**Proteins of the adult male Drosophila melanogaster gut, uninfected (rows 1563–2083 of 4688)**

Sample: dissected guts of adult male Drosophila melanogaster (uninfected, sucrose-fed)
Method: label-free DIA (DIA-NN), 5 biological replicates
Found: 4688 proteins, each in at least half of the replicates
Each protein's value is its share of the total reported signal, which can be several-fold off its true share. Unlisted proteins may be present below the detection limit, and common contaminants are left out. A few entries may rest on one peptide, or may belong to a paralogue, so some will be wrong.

Probable cytochrome P450 6a13 (Cyp6a13): 76 ppm; Proteasome subunit alpha type-1 (Prosalpha6): 76 ppm; LD36501p (CC4): 76 ppm; RE43153p (Dmel\CG3097): 76 ppm; Integrin linked kinase, isoform A (Ilk): 75 ppm; Spaghetti-squash activator, isoform C (sqa): 75 ppm; RE54693p (Acsx5): 75 ppm; Enoyl-CoA delta isomerase 1, mitochondrial (Dmel\CG4598): 75 ppm; Venom allergen-1 (scpr-C): 75 ppm; RNA-binding protein spenito (nito): 75 ppm; Protein mini spindles (msps): 75 ppm; 28S ribosomal protein S18b, mitochondrial (mRpS18B): 75 ppm; Drebrin-like protein (Abp1): 75 ppm; MIP25013p (Dmel\CG6012): 75 ppm; GDP-mannose 4,6 dehydratase (Gmd): 75 ppm; Mitochondrial fission 1 protein (Fis1): 75 ppm; Nucleoprotein TPR (Mgtor): 75 ppm; U1 small nuclear ribonucleoprotein A (snf): 75 ppm; DnaJ homolog l(2)tid, mitochondrial (l(2)tid): 74 ppm; Galectin (galectin): 74 ppm; GDI interacting protein 3, isoform B (Gint3): 74 ppm; Antioxidant 1 copper chaperone, isoform B (Atox1): 74 ppm; protein-glutamine gamma-glutamyltransferase (Tg): 74 ppm; Actin-5C (Act5C): 74 ppm; MICOS complex subunit MIC10 (RH61753p): 74 ppm.
Mitochondrial import inner membrane translocase subunit Tim16 (blp): 74 ppm; Mesencephalic astrocyte-derived neurotrophic factor homolog (Manf): 74 ppm; Maternal protein exuperantia (exu): 74 ppm; Phosphoribosylformylglycinamidine synthase (Pfas): 74 ppm; Eukaryotic translation initiation factor 2A (eIF2A): 74 ppm; Dymeclin (CG8230): 74 ppm; GEO08953p1 (Dmel\CG17472): 74 ppm; NHP2-like protein 1 homolog (hoip): 74 ppm; Vacuolar protein sorting-associated protein 29 (Vps29): 74 ppm; IP10846p (Dmel\CG18765): 74 ppm; RNA-binding protein lark (lark): 73 ppm; Large ribosomal subunit protein mL54 (mRpL54): 73 ppm; FAD-dependent oxidoreductase domain-containing protein 1 homolog (l(2)37Bb): 73 ppm; CF transmembrane conductance regulator, isoform A (Cftr): 73 ppm; N-acyl-aliphatic-L-amino acid amidohydrolase (Dmel\CG6465): 73 ppm; GTPase-activating protein skywalker (sky): 73 ppm; GH08048p (Dmel\CG1774): 73 ppm; Secretory 31, isoform D (Sec31): 73 ppm; Lissencephaly-1 homolog (Lis-1): 73 ppm; Accessory gland-specific peptide 70A (SP): 73 ppm; V-type proton ATPase subunit a (Vha100-4): 73 ppm; COP9 signalosome complex subunit 2 (alien): 73 ppm; Hsp90 co-chaperone Cdc37 (Cdc37): 73 ppm; Isovaleryl-CoA dehydrogenase, mitochondrial (Dmel\CG6638): 72 ppm; Rho GTPase activating protein at 1A, isoform E (RhoGAP1A): 72 ppm.
GH14779p (Dmel\CG7054): 72 ppm; RH04535p (Dmel\CG11655): 72 ppm; Transmembrane 9 superfamily member (TM9SF4): 72 ppm; GH01161p (Traf6): 72 ppm, seen in 4 of 5; Secretory carrier-associated membrane protein (Scamp): 72 ppm; Stromal interaction molecule homolog (Stim): 72 ppm; DnaJ homolog subfamily C member 2 (Dmel\CG10565): 72 ppm; Zinc-finger protein at 72D, isoform B (Zn72D): 72 ppm; Lipid droplet-associated hydrolase (sturkopf): 72 ppm; Secretory 24AB, isoform A (Sec24AB): 72 ppm; Phosphomannomutase (Pmm2): 72 ppm; RH42690p (Dmel\CG3198): 72 ppm; Uncharacterized protein D3-100EF (Dmel\CG2187): 72 ppm; Rhomboid protease (rho-4): 72 ppm; LD30122p (Vap33): 72 ppm; Calcium channel flower (fwe): 72 ppm; IP15825p (Stoml2): 71 ppm; DDRGK domain-containing protein 1 (Ddrgk1): 71 ppm; Ribosomal L1 domain-containing protein CG13096 (CG13096): 71 ppm; Gamma-butyrobetaine dioxygenase (Dmel\CG14630): 71 ppm; Purple acid phosphatase (Dmel\CG1637): 71 ppm; RNA-binding protein cabeza (caz): 71 ppm; Betaine-homocysteine S-methyltransferase (Bhmt): 71 ppm; LD22662p (SNF4Agamma): 71 ppm; CG9273 protein (RPA2): 71 ppm.
Stretchin-Mlck, isoform U (Strn-Mlck): 71 ppm; Lectin-29Ca (lectin-29Ca): 71 ppm; LD15904p (pzg): 70 ppm; 39S ribosomal protein L16, mitochondrial (mRpL16): 70 ppm; E3 UFM1-protein ligase 1 homolog (Ufl1): 70 ppm; CIN85 and CD2AP related, isoform J (cindr): 70 ppm; Probable glutamine--tRNA ligase (GlnRS): 70 ppm; ATP synthase F1 subunit epsilon (BcDNA:RE33866): 70 ppm; Peptidase S1 domain-containing protein (CG5240): 70 ppm; BcDNA.LD28120 (out): 70 ppm; Mitochondrial import receptor subunit TOM40 homolog 1 (Tom40): 70 ppm; RE40914p (Dmel\CG7071): 70 ppm; Dolichol-phosphate mannosyltransferase subunit 1 (Dpm1): 69 ppm; LD25575p (P58IPK): 69 ppm; Regulator of chromosome condensation (Rcc1): 69 ppm; Failed axon connections (fax): 69 ppm; BcDNA.GH02439 (BcDNA.GH02439): 69 ppm, seen in 4 of 5; Protein Nazo (Nazo): 69 ppm; Endophilin-A (EndoA): 69 ppm; Licorne (lic): 69 ppm; Chitin-binding type-2 domain-containing protein (Dmel\CG13309): 69 ppm; Endoplasmic reticulum junction formation protein lunapark (Lnpk): 69 ppm; Cytochrome P450 4g1 (Cyp4g1): 69 ppm; GH04538p (Dmel\CG8785): 69 ppm; Molybdenum cofactor sulfurase (mal): 69 ppm.
Acid phosphatase 1, isoform B (Acph-1): 69 ppm; Nucleolar protein 58 (nop5): 69 ppm; Uncharacterized protein (Dmel\CG34176): 69 ppm; Mitochondrial pyruvate carrier 1 (Mpc1): 69 ppm; GH23568p (parvin): 68 ppm; GH08991p (Dmel\CG4287): 68 ppm; Adaptor protein complex 2, mu subunit, isoform A (AP-2mu): 68 ppm; Farnesyl transferase alpha, isoform A (Fnta): 68 ppm; FI21480p1 (mIF2): 68 ppm; FI07923p (Karybeta3): 68 ppm; Actin-related protein 2/3 complex subunit 3 (Arpc3B): 68 ppm; HL01444p (NimB2): 68 ppm; Alkaline phosphatase (Alp9): 68 ppm; Elongin-C (EloC): 68 ppm; AT14148p (Sccpdh1): 68 ppm; Cysteine--tRNA ligase, cytoplasmic (CysRS): 68 ppm; Cytochrome b-c1 complex subunit 6 (UQCR-11): 67 ppm, seen in 4 of 5; LD23375p (ZnT86D): 67 ppm; Histone deacetylase HDAC1 (HDAC1): 67 ppm; Mec2 (Mec2): 67 ppm; Cullin 4, isoform A (Cul4): 67 ppm; GH09096p (cyri): 67 ppm; FI17111p1 (CT22687): 67 ppm; Nuclear pore complex protein Nup205 (Nup205): 67 ppm; UDP-glucose:glycoprotein glucosyltransferase (Uggt): 67 ppm.
LD42035p (Dmel\CG5126): 67 ppm; Lysosome-associated membrane glycoprotein 5 (Lamp1): 67 ppm; Centrosome-associated zinc finger protein Cp190 (Cp190): 67 ppm; 28S ribosomal protein S14, mitochondrial (mRpS14): 67 ppm; LD25952p (Acbp7): 67 ppm; Matrix metalloproteinase 1, isoform C (Mmp1): 67 ppm; Zinc transporter 63C, isoform F (ZnT63C): 67 ppm; Rabconnectin-3A (Rbcn-3A): 67 ppm; ER membrane protein complex subunit 1 (EMC1): 67 ppm; RE04130p (Dmel\CG15739): 67 ppm; Uncharacterized protein, isoform D (Dmel\CG5921): 67 ppm; BcDNA.GH11023 (Nulp1): 67 ppm; Sorting nexin-3 (Snx3): 67 ppm; Eukaryotic translation initiation factor 3 subunit I (eIF3i): 66 ppm; L antigen family member 3 (Tcs6): 66 ppm; RE49860p (Daao1): 66 ppm; Dystrophin, isoforms A/C/F/G/H (Dys): 66 ppm; Non-specific serine/threonine protein kinase (par-1): 66 ppm; Cytosol aminopeptidase (S-Lap4): 66 ppm, seen in 4 of 5; Apoptosis inhibitor 5 homolog (cass): 66 ppm; Intraflagellar transport protein 172 homolog (Oseg2): 66 ppm, seen in 3 of 5; Gametocyte-specific factor 1 homolog (arx): 66 ppm; Sex-regulated protein janus-B (ocn): 65 ppm; Fragile X messenger ribonucleoprotein 1 homolog (Fmr1): 65 ppm; Anamorsin homolog (CIAPIN1): 65 ppm.
Retinol-binding protein pinta (pinta): 65 ppm; Uncharacterized protein CG45078 (CG45078): 65 ppm; Vacuolar protein sorting-associated protein 26 (Vps26): 65 ppm; NAT1, isoform D (NAT1): 65 ppm; Ribosomal RNA processing protein 1 homolog (Nnp-1): 65 ppm; Dolichyl-phosphate beta-glucosyltransferase (wol): 65 ppm; Ribosome biogenesis regulatory protein (BcDNA:LD24586): 65 ppm; Calpain-A (CalpA/CalpB): 65 ppm; Extended synaptotagmin-like protein 2, isoform C (Esyt2): 65 ppm; DUF725 domain-containing protein (Dmel\CG5767): 65 ppm; Lectin-46Ca (lectin-46Ca): 65 ppm; SD10554p (Yqy): 65 ppm; Axotactin (axo): 65 ppm; Large ribosomal subunit protein uL10m (mRpL10): 64 ppm; Phosphatidylinositol 4-kinase type 2 (Pi4KIIalpha): 64 ppm; FI07649p (Nepl15): 64 ppm; Glycerophosphocholine phosphodiesterase (Dmel\CG9394): 64 ppm; Canopy b (CNPYb): 64 ppm; Signal recognition particle receptor subunit beta (SrpRbeta): 64 ppm; Uncharacterized protein, isoform B (Dmel\CG7460): 64 ppm; Sarcomere length short, isoform B (sals): 64 ppm; Medium-chain acyl-CoA ligase ACSF2, mitochondrial (Acsf2): 64 ppm; Dynein light chain 2, cytoplasmic (Cdlc2/ctp): 64 ppm; PRL-1 phosphatase (PRL-1): 64 ppm; Putative inorganic phosphate cotransporter (MFS14): 64 ppm.
Uncharacterized protein, isoform A (Svip): 64 ppm; Uncharacterized protein, isoform A (Dmel\CG30269): 64 ppm; GH04846p (RagA-B): 63 ppm; Annexin B10 (AnxB10): 63 ppm; AaRS-interacting multifunctional protein 3 (AIMP3): 63 ppm; Dynactin subunit 1 (DCTN1-p150): 63 ppm; LP13185p (CG15197): 63 ppm, seen in 4 of 5; Ornithine aminotransferase, mitochondrial (Oat): 63 ppm; Coiled-coil and C2 domain-containing protein 1-like (l(2)gd1): 63 ppm; DEAD-box helicase Dbp80 (Dbp80): 63 ppm; GEO08227p1 (Npc2h): 63 ppm; Large ribosomal subunit protein mL37 (mRpL37): 63 ppm; Small ribosomal subunit protein uS7B (RpS5b): 63 ppm; Adapter molecule Crk (Crk): 63 ppm; Cytochrome P450 4e2 (Cyp4e2): 63 ppm; RE54691p (Dmel\CG3803): 63 ppm; Dynactin 4, p62 subunit (DCTN4-p62): 63 ppm; Dihydrolipoamide acetyltransferase component of pyruvate dehydrogenase complex (Dbct): 63 ppm; Pummelig, isoform A (puml): 62 ppm; Endoribonuclease Dcr-2 (Dcr-2): 62 ppm; Ribosome production factor 2 homolog (Non3): 62 ppm; Probable protein phosphatase CG10417 (CG10417): 62 ppm; Glutamine--fructose-6-phosphate transaminase (isomerizing) (Gfat1): 62 ppm; GH08630p (Ktl): 62 ppm; G protein alpha s subunit (Galphas): 62 ppm.
Uncharacterized protein, isoform C (Dmel\CG9784): 62 ppm; Actin-related protein 3 (Arp3): 62 ppm; Small ribosomal subunit protein mS39 (Ptcd3): 62 ppm; Neural lazarillo, isoform B (NLaz): 62 ppm; Phosphatidate cytidylyltransferase, photoreceptor-specific (Cds): 61 ppm, seen in 4 of 5; RNA helicase (Rs1): 61 ppm; Derlin (Der-2): 61 ppm; FI05221p (Dmel\CG15814): 61 ppm; CG6094 protein (FBgn): 61 ppm; Flotillin-1 (Flo1): 61 ppm; Acinus, isoform A (Acn): 61 ppm; Lipid storage droplets surface-binding protein 2 (Lsd-2): 61 ppm; Acyl-coenzyme A oxidase (Dmel\CG4586): 61 ppm; Proteasome assembly chaperone 1 (PSMG1): 61 ppm; Cysteine desulfurase, mitochondrial (Nfs1): 61 ppm; DNA replication-related element factor, isoform A (Dref): 61 ppm; Hepatocyte growth factor-regulated tyrosine kinase substrate (Hrs): 61 ppm; ATP-dependent (S)-NAD(P)H-hydrate dehydratase (Naxd): 61 ppm; Probable tRNA N6-adenosine threonylcarbamoyltransferase (Tcs3): 61 ppm; Phosphatidylinositol 4-phosphate 5-kinase type-1 sktl (sktl): 60 ppm; Mustard, isoform V (mtd): 60 ppm; Large ribosomal subunit protein mL49 (mRpL49): 60 ppm; RE68879p (Dmel\CG17168): 60 ppm; Peroxisomal assembly protein PEX3 (Pex3): 60 ppm; GH14561p (Vps24): 60 ppm.
Flotillin-2 (Flo2): 60 ppm; Fumble (fbl): 60 ppm; Eukaryotic translation initiation factor eIF1 (eIF1): 60 ppm; THUMP domain-containing protein 1 homolog (CG15014): 60 ppm; Moesin/ezrin/radixin homolog 1 (Cdep): 60 ppm; Deoxyribose-phosphate aldolase (Dera): 60 ppm; GEO13361p1 (SLIRP1): 60 ppm; Rho GTPase-activating protein Graf (Graf): 60 ppm; P3 protein (Dmel\CG9903): 60 ppm; Uncharacterized protein, isoform B (Dmel\CG12355): 60 ppm; Nuclear pore complex protein Nup214 (Nup214): 60 ppm; Ribosome quality control complex subunit NEMF homolog (Clbn): 60 ppm; Synaptosomal-associated protein (Snap24): 60 ppm; EG:103B4.3 protein (Mct1): 60 ppm; Rab32, isoform B (Rab32): 60 ppm; FACT complex subunit Ssrp1 (Ssrp): 60 ppm; Peroxisomal membrane protein 34, isoform A (PMP34): 60 ppm; 1-Cys peroxiredoxin (Dmel\CG12896): 60 ppm; CDK5RAP3 protein homolog (CG30291): 60 ppm; Putative riboflavin kinase (Rfk): 59 ppm; Signal recognition particle 19 kDa protein (Srp19): 59 ppm; Eukaryotic peptide chain release factor subunit 1 (eRF1): 59 ppm; Phosphoinositide 5-phosphatase (Synj): 59 ppm; SR protein kinase, isoform E (SRPK): 59 ppm; tRNA (guanine-N(7)-)-methyltransferase non-catalytic subunit wuho (wuho): 59 ppm.
Uncharacterized protein, isoform A (Dmel\CG17271): 59 ppm; Diedel 3, isoform A (Diedel3): 59 ppm; General odorant-binding protein 99b (Obp99b): 59 ppm; Carbonic anhydrase 3, isoform A (CAH3): 59 ppm; Protein quiver (atilla): 59 ppm; LD45758p (MICAL-like): 59 ppm; LD32381p (Dmel\CG11975): 59 ppm; UPF0587 protein CG4646 (CG4646): 59 ppm; eIF-2B GDP-GTP exchange factor subunit alpha (eIF2Balpha): 59 ppm; Uricase (Uro): 59 ppm; Large ribosomal subunit protein uL23m (mRpL23): 59 ppm; FI15274p1 (CG8446-RE): 59 ppm; WD repeat-containing protein 44 (CG31035): 59 ppm; Amidase domain-containing protein (Dmel\CG7900): 59 ppm; 26S proteasome non-ATPase regulatory subunit 9 (CG9588): 59 ppm; Transmembrane GTPase Marf (Marf): 58 ppm; C12.2, isoform B (c12.2): 58 ppm; RE12101p (WASp): 58 ppm; Uncharacterized protein, isoform D (Dmel\CG42336): 58 ppm; Amidophosphoribosyltransferase (Prat2): 58 ppm; U6 snRNA-associated Sm-like protein LSm4 (CG5356): 58 ppm; Sodium/hydrogen exchanger (Nhe2): 58 ppm; GEO07854p1 (TpnC25D): 58 ppm; LP18708p (nocte): 58 ppm; Pyridoxal-dependent decarboxylase domain-containing protein 1 (Dmel\CG1486): 58 ppm.
Uncharacterized protein, isoform B (Dmel\CG4829): 58 ppm; trypsin (anon-SAGE:Wang-110): 58 ppm; Phosphatidylserine synthase (Pss): 58 ppm; Ejaculatory bulb-specific protein 3 (EbpIII): 58 ppm; Splicing factor 3b subunit 1, isoform A (Sf3b1): 58 ppm; Phosphopantothenoylcysteine synthetase, isoform C (Ppcs): 58 ppm; Transmembrane 9 superfamily member (TM9SF3): 58 ppm; Beta-galactosidase (Ect3): 57 ppm; Protein sidekick (sdk): 57 ppm; LD28067p (Pi3K68D): 57 ppm; Calcyclin-binding protein (Dmel\CG3226): 57 ppm; Uncharacterized protein, isoform B (Dmel\CG31102): 57 ppm; Replication protein A 70 kDa DNA-binding subunit (RPA1): 57 ppm; ER membrane protein complex subunit 3 (EMC3): 57 ppm; Eukaryotic translation initiation factor 6 (eIF6): 57 ppm; ER membrane protein complex subunit 6 (EMC6): 57 ppm; Density-regulated protein homolog (DENR): 57 ppm; Sulfotransferase 3, isoform C (St3): 57 ppm; Misshapen, isoform A (msn): 57 ppm; Protein snakeskin (Ssk): 57 ppm; FI07970p (Dmel\CG5346): 57 ppm; Rabconnectin-3B, isoform A (Rbcn-3B): 57 ppm; Protein seele (sel): 57 ppm; BcDNA.GH02220 (OXA1L): 57 ppm; NADH dehydrogenase [ubiquinone] 1 beta subcomplex subunit 5, mitochondrial (ND-SGDH): 57 ppm.
Pez, isoform A (Pez): 57 ppm; ADP-ribosylation factor GTPase activating protein 3, isoform H (ArfGAP3): 57 ppm; DNA-directed RNA polymerase II subunit RPB1 (Polr2A): 57 ppm; MIP06432p1 (Dmel\CG34325): 57 ppm; non-specific serine/threonine protein kinase (GckIII): 56 ppm; Asparagine--tRNA ligase (AsnRS-m): 56 ppm; LD21102p (Ugt35A1): 56 ppm; UDP-glucose 6-dehydrogenase (sgl): 56 ppm; Alpha-glucosidase (CD98hc): 56 ppm; Transcription factor BTF3 (Dmel\CG11835): 56 ppm; Very long chain fatty acid elongase 6 (Baldspot): 56 ppm; Cystatin-like protein (Cys): 56 ppm; Brahma associated protein 155 kDa (mor): 56 ppm; HL04814p (slf): 56 ppm; Probable methylthioribulose-1-phosphate dehydratase (CG11134): 56 ppm; Ceramide transfer protein (cert): 56 ppm; Cytokine-like nuclear factor N-PAC (Ndf): 56 ppm; LD41874p (Dmel\CG10237): 56 ppm; Thioredoxin reductase-like selenoprotein T homolog CG3887 (SelT): 55 ppm; RE23868p (Dmel\CG6295): 55 ppm; GH05942p (DmTOM1): 55 ppm; Ubiquitin fusion degradation protein 1 homolog (Ufd1): 55 ppm; Protein no-on-transient A (nonA): 55 ppm; Ciz1 zinc finger protein, isoform A (Ciz1): 55 ppm; Elongator complex protein 5 (Elp5): 55 ppm.
Ubiquitinyl hydrolase 1 (Usp10): 55 ppm; LYR motif-containing protein 4 homolog (bcn92): 55 ppm; Without children, isoform B (woc): 55 ppm; Endonuclease G inhibitor, isoform A (EndoGI): 55 ppm; LD23870p (RnpS1): 55 ppm; Blistery, isoform A (by): 55 ppm; Probable U2 small nuclear ribonucleoprotein A' (U2A): 55 ppm; Eb1, isoform F (Eb1): 55 ppm; Protein lap4 (scrib): 54 ppm; IP12392p (Dmel\CG31436): 54 ppm; Apolipoprotein lipid transfer particle (Apoltp): 54 ppm; ADP-ribosylation factor-like protein 3 (dnd): 54 ppm; Uncharacterized protein, isoform A (BG:DS01759.2): 54 ppm; Innexin inx7 (Inx7): 54 ppm; NADP-retinol dehydrogenase (Dmel\CG2065): 54 ppm; Uncharacterized protein, isoform E (Dmel\CG12814): 54 ppm; Peptidoglycan-recognition protein SC2 (PGRP-SC2): 54 ppm; Beta-glucuronidase (betaGlu): 54 ppm; CG15717-PA (Dmel\CG15717): 54 ppm; GTPase-GDP dissociation stimulator vimar (vimar): 54 ppm; FI11325p (Dmel\CG5567): 54 ppm; RE46159p (anon-WO0107627.3): 54 ppm; Putative peptidyl-prolyl cis-trans isomerase dodo (dod): 54 ppm; DE-cadherin (shg): 54 ppm; Large ribosomal subunit protein uL4m (mRpL4): 54 ppm.
Homeobox protein vnd (vnd): 54 ppm; Presequence protease, mitochondrial (CG3107): 54 ppm; GEO02601p1 (EG:63B12.11): 54 ppm; Putative ferric-chelate reductase 1 homolog (CG8399): 54 ppm; LD41958p (Wdfy2): 54 ppm; FI06485p (CG7090): 53 ppm; Endoplasmic reticulum GDP-fucose transporter (Efr): 53 ppm; Alpha-glucosidase (Mal-B2): 53 ppm; Serine/threonine-protein phosphatase Pgam5, mitochondrial (Pgam5): 53 ppm; Beta-Mannosidase, isoform A (beta-Man): 53 ppm; Adipose-secreted signaling protein (Dmel\CG6983): 53 ppm; NFU1 iron-sulfur cluster scaffold homolog, mitochondrial (CG32500): 53 ppm; IST1 homolog (Ist1): 53 ppm; Transcription elongation factor SPT5 (Spt5): 53 ppm; Golgi-localized, gamma-adaptin ear containing, ARF binding protein (Gga): 53 ppm; FI03495p (Tom70): 53 ppm; 3'(2'),5'-bisphosphate nucleotidase 1 (Dmel\CG7789): 53 ppm; Sulfurtransferase (Dmel\CG12279): 53 ppm; GH21273p (BEST:LD29996): 53 ppm; Protein unzipped (uzip): 53 ppm, seen in 3 of 5; Phenoloxidase 2 (PPO2): 53 ppm; Lysine-specific demethylase 5 (Kdm5): 53 ppm; Neuromusculin, isoform E (nrm): 53 ppm; Ciboulot, isoform A (cib): 53 ppm; Uncharacterized protein, isoform A (CG33091): 53 ppm.
RE56633p (Dmel\CG6283): 53 ppm; SAM50-like protein CG7639 (CG7639): 53 ppm; GH23275p (Dmel\CG2246): 53 ppm; Sterile20-like kinase, isoform B (Slik): 53 ppm; GH07711p (sds22): 53 ppm; Uncharacterized protein CG1161 (CG1161): 53 ppm; Zinc finger protein 706 (Dmel\CG15715): 53 ppm; AT13091p (rngo): 52 ppm; GM09977p (anon-WO0172774.138): 52 ppm; SUMO-activating enzyme subunit (Uba2): 52 ppm; SD26038p (Sat): 52 ppm; LP06937p (Dmel\CG7702): 52 ppm; Protoporphyrinogen oxidase (Ppox): 52 ppm; FXNA-like protease (Dmel\CG10073): 52 ppm; Partner of Y14 and mago (Pym): 52 ppm; Uncharacterized protein, isoform A (Dmel\CG32195): 52 ppm; IP09645p (Dmel\CG17855): 52 ppm; Growth factor receptor-bound protein 2 (drk): 52 ppm; Ubiquitin-like protein 5 (ubl): 52 ppm; Mitochondrial ribosomal protein L3 (mRpL3): 52 ppm; IP02289p (Obp56f): 52 ppm; High mobility group protein DSP1 (Dsp1): 52 ppm; WD repeat-containing protein 26 homolog (CG7611): 52 ppm; LD37974p (PIG-U): 52 ppm; Signal recognition particle 9 kDa protein (Srp9): 52 ppm.
LP05054p (Dmel\CG3702): 52 ppm; Nuclear protein localization protein 4 homolog (Npl4): 52 ppm; Serine/threonine-protein kinase mTor (mTor): 52 ppm; LD21953p (Rab35): 52 ppm; Ethanolamine kinase (eas): 52 ppm; CG8675-PA (Dmel\CG8675): 52 ppm; Conserved oligomeric Golgi complex subunit 7 (Cog7): 51 ppm, seen in 3 of 5; Spaetzle-processing enzyme (SPE): 51 ppm, seen in 4 of 5; Deoxyribonuclease II (DNaseII): 51 ppm, seen in 4 of 5; Serine/arginine repetitive matrix protein 1 (Srrm1): 51 ppm; Large ribosomal subunit protein bL19m (mRpL19): 51 ppm; Oxysterol-binding protein (CG15684): 51 ppm; Activator of SUMO 1 (Aos1): 51 ppm; Battenin (Cln3): 51 ppm; Mitochondrial ribosomal protein L53 (mRpL53): 51 ppm; Exocyst complex component 8 (Exo84): 51 ppm; Sulfite oxidase, mitochondrial (shop): 51 ppm; Eukaryotic translation initiation factor 3 subunit K (eIF3k): 51 ppm; AT14585p (mil): 51 ppm, seen in 3 of 5; Vitellogenin-2 (Yp2): 51 ppm; Neuropeptide-like 2 (Nplp2): 51 ppm; EG:34F3.5 protein (EG:34F3.5): 51 ppm; Probable G-protein coupled receptor Mth-like 14 (mthl14): 51 ppm; Small ribosomal subunit protein uS10m (mRpS10): 51 ppm; Probable peptidyl-tRNA hydrolase 2 (CG1307): 51 ppm.
LD29322p (Dmel\CG8507): 51 ppm; Transmembrane protein 126 (Tmem126): 51 ppm; Transport and Golgi organization protein 1 (Tango1): 51 ppm; LD27256p (Dmel\CG8237): 51 ppm; Protein penguin (peng): 50 ppm; Ubiquitin thioesterase otubain-like (CG4968): 50 ppm; Guanylate kinase (Dmel\CG11811): 50 ppm; MMS19 nucleotide excision repair protein (Mms19): 50 ppm; N-terminal amino-acid N(alpha)-acetyltransferase NatA (vnc): 50 ppm; Nuclear pore complex protein Nup160 homolog (Nup160): 50 ppm; GH09427p (CG6183): 50 ppm; Golgi phosphoprotein 3 homolog sauron (sau): 50 ppm; P24-related-1, isoform A (p24-1): 50 ppm; Proteasome-associated protein ECM29 homolog (CG8858): 50 ppm; Bifunctional lysine-specific demethylase and histidyl-hydroxylase NO66 (NO66): 50 ppm; Elongation of very long chain fatty acids protein (BcDNA:GH22993): 50 ppm; Precursor RNA processing 3, isoform A (Prp3): 50 ppm; LD34211p (Ykt6): 50 ppm; LD45607p (CG31879): 50 ppm; IP05441p (Dmel\CG31937): 50 ppm; Alpha-Esterase-3, isoform A (alpha-Est3): 50 ppm; Transient receptor potential cation channel protein painless (pain): 50 ppm; Brahma-associated protein of 60 kDa (Bap60): 50 ppm; FI02923p (Smvt): 50 ppm; GEO10720p1 (Dmel\CG32023): 50 ppm.
ATP-dependent Clp protease proteolytic subunit (ClpP): 50 ppm; LD43819p (Dmel\CG1416): 50 ppm; LD07342p (mip130): 49 ppm; Serine/threonine-protein phosphatase 4 regulatory subunit 2 (PPP4R2r): 49 ppm; cAMP-dependent protein kinase type I regulatory subunit (Pka-R1): 49 ppm; Metabotropic GABA-B receptor subtype 2, isoform C (GABA-B-R2): 49 ppm, seen in 4 of 5; IP16893p (CG34242-RA): 49 ppm; Pericardin (prc): 49 ppm; Glutathione S transferase D10, isoform A (GstD10): 49 ppm; DnaJ protein homolog 1 (DnaJ-1): 49 ppm; H/ACA ribonucleoprotein complex subunit 3 (Nop10): 49 ppm; Ubiquitin carboxyl-terminal hydrolase (Uch): 49 ppm; Protein quiver (Dmel\CG14275): 49 ppm; RE46702p (Dmel\CG10660): 49 ppm; Pre-mRNA-processing factor 39 (Prp39): 49 ppm; FI11682p (Dmel\CG14985): 49 ppm; GH11711p (CG17093): 49 ppm, seen in 4 of 5; RH61816p (Dmel\CG3091): 49 ppm; Acidic leucine-rich nuclear phosphoprotein 32 family member A (Anp32a): 49 ppm; Zinc finger protein-like 1 homolog (CG5382): 49 ppm; eIF-2B GDP-GTP exchange factor subunit epsilon (eIF2Bepsilon): 49 ppm; Cullin 2, isoform A (Cul2): 49 ppm; Ras-like protein 2 (Ras64B): 49 ppm; Combgap, isoform L (cg): 49 ppm; Na[+]/H[+] hydrogen antiporter 1, isoform A (Nha1): 49 ppm.
CRAL-TRIO domain-containing protein (Dmel\CG33966): 49 ppm; Geranylgeranyl transferase type-2 subunit alpha (RabGGTa): 48 ppm; GH10642p (hebe): 48 ppm; RE47284p (Dmel\CG2680): 48 ppm; Glucosylceramidase (Gba1b): 48 ppm; FI04408p (Rox8): 48 ppm; U5 small nuclear ribonucleoprotein 200 kDa helicase (Brr2): 48 ppm; Serine protease 3 (Jon99Ci): 48 ppm; Elongation factor G, mitochondrial (mEFG1): 48 ppm; Inhibin beta chain (Actbeta): 48 ppm, seen in 4 of 5; Glycosyltransferase family 92 protein (Dmel\CG12910): 48 ppm; Splicing factor 3B subunit 3 (Sf3b3): 48 ppm; Charged multivesicular body protein 2b (CHMP2B): 48 ppm; Protein odr-4 homolog (CG10616): 48 ppm; Myosin-2 essential light chain (Mlc-c): 48 ppm; Ribosomal protein (mRpL36): 48 ppm; Transmembrane protein 11 homolog, mitochondrial (Pmi): 48 ppm; 10 kDa heat shock protein, mitochondrial (anon-WO0140519.48): 48 ppm; Ras modification protein ERF4 (Dmel\CG5447): 48 ppm; Acyl-coenzyme A diphosphatase FITM2 (Fitm2): 47 ppm; DUF3421 domain-containing protein (Dmel\CG16775): 47 ppm; 5-formyltetrahydrofolate cyclo-ligase (Mthfs): 47 ppm; Vacuolar ATPase assembly integral membrane protein VMA21 homolog (CG5969): 47 ppm; RNA polymerase II-associated protein 3 (spag): 47 ppm; C11.1, isoform A (c11.1): 47 ppm.
Insulin-degrading enzyme (Ide): 47 ppm; Accessory gland protein Acp53Ea (Acp53Ea): 47 ppm, seen in 4 of 5; Dynactin 5, p25 subunit (DCTN5-p25): 47 ppm; GH08677p (nmd): 47 ppm; ATP-dependent DNA helicase II subunit 2 (Ku80): 47 ppm; Plexin A, isoform A (PlexA): 47 ppm; RH48101p (Dmel\CG17121): 47 ppm; 5'-3' exoribonuclease 2 homolog (Rat1): 47 ppm; Dehydrogenase/reductase SDR family protein 7-like (CG7601): 47 ppm; CG9617 protein (Sgt1): 47 ppm; Amino acid transporter (Eaat1): 47 ppm; Mitochondrial E3 ubiquitin protein ligase 1 (Mul1): 47 ppm; Phosphatase Herzog (hzg): 47 ppm; FI22810p1 (Dmel\CG5853): 47 ppm; Probable Golgi SNAP receptor complex member 2 (Membrin): 47 ppm; RING-box protein 1A (Roc1a): 47 ppm; Phosphoglucomutase 2a (Pgm2a): 47 ppm; AT07769p (Dmel\CG7542): 47 ppm; Replication factor C subunit 2 (Rfc37): 47 ppm; Phosphatidylinositol glycan anchor biosynthesis class S (PIG-S): 47 ppm; Vitellogenin-3 (Yp3): 47 ppm, seen in 4 of 5.